## TGGT1_252360 rhoptry kinase family protein ROP24 (incomplete catalytic triad) in Toxoplasma gondii [S7VW28]

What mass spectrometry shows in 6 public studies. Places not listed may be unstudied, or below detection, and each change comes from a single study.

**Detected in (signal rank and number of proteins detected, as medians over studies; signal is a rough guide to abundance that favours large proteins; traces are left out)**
- tachyzoites [#740 of 4400 (3 studies, 660 to 770)]
- cultured cells [#990 of 2600 (1 study)]

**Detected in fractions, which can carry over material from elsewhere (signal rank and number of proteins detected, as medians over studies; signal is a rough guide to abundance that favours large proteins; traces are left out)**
- tachyzoites, cytoskeleton [#250 of 980 (1 study)]

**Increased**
- Toxoplasma gondii infection vs uninfected [cultured human cells]: quantified only in infected (n=6)